## groEL (Chaperonin GroEL), Lactococcus lactis

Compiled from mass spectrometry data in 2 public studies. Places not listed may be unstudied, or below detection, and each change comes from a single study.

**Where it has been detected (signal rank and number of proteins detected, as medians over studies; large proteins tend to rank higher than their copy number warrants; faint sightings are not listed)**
cultured cells; no. 29 of 1000 (1 study)
cultured cells; no. 77 of 890 (1 study)

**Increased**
Lactococcus lactis subsp. lactis biovar diacetylactis FM03 cells from lactose-limited chemostats | pH 8 vs pH 6 | 1.8-fold (n=4)